Title: Escherichia coli UPF0227 protein YcfP (ycfP)

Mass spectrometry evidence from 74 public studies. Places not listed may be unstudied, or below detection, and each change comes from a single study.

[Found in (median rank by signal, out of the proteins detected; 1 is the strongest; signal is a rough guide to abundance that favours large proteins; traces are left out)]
- cultured cells (Escherichia coli with Escherichia phage hildybeyeler) [#380 of 2400 (1 study)]
- biofilm [#560 of 2100 (2 studies, 560 to 570)]
- adhered cells [#410 of 1000 (1 study)]
- cultured cells [#530 of 1700 (64 studies, middle half 410 to 630)]
- cultured cells (Escherichia coli with Eggerthella lenta) [#480 of 1300 (1 study)]
- cultured cells (Escherichia coli with Piromyces finnis) [#600 of 1600 (1 study)]
- cultured cells (Escherichia coli with Escherichia virus T7) [#930 of 2700 (1 study)]

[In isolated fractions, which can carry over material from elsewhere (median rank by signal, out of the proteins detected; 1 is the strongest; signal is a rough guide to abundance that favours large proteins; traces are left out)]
- cultured cells, membranes [#310 of 1300 (1 study)]
- cultured cells, insoluble fraction [#510 of 2100 (1 study)]
- cultured cells, soluble fraction [#520 of 2100 (1 study)]
- cultured cells, membrane vesicles, gradient fraction 11 [#560 of 1900 (1 study)]

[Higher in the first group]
- early stationary phase vs exponential phase [OOPS interphase (protein-RNA adducts) from UV-cross-linked Escherichia coli K-12 DH5α cells grown in M9LB medium]: 1.4-fold (n=3)

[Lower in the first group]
- fur deletion vs wild type, aerobic growth [Escherichia coli K-12 MG1655 cells grown in MOPS glucose minimal medium]: 1.5-fold (n=3)
- 90 min outgrowth vs stationary phase (0 min) [Escherichia coli K-12 cells growing in LB]: 5.8-fold (n=2)
- hfq deletion vs wild type [Escherichia coli K-12 MG1655 cells grown in Gutnick minimal medium and nitrogen-starved for 24 h]: 1.7-fold (n=3)
- 5x rnpA49 amplification vs rnpA49 parent, both at 30 C [Escherichia coli K-12 MG1655 cultures]: 1.4-fold (n=2)
- 5x rnpA49 amplification vs rnpA49 parent, both at 40 C [Escherichia coli K-12 MG1655 cultures]: 1.3-fold (n=2)
- 2,2'-dipyridyl (iron chelation) vs no chelator, in tusA deletion [Escherichia coli BW25113 cells grown anaerobically in LB with nitrate]: 1.7-fold (n=3)

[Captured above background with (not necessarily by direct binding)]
- probe A-PM-P2 50 µM vs DMSO [probe-labelled Escherichia coli K-12 cells, avidin pull-down]: 2.1-fold (n=4)
- Resc4 pull-down vs column without bait [soluble lysate of Escherichia coli on Ni-NTA columns]: quantified only in Resc4 bait (n=2)

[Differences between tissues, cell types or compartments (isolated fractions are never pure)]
- Tris/Triton X-100-soluble fraction vs Tris-soluble fraction [Escherichia coli K-12 MG1655 cells grown in LB to early stationary phase]: quantified only in Tris-soluble (n=3)
- outer membrane vesicles vs parent whole bacteria [Escherichia coli cultured cells]: 7.8-fold higher (n=3)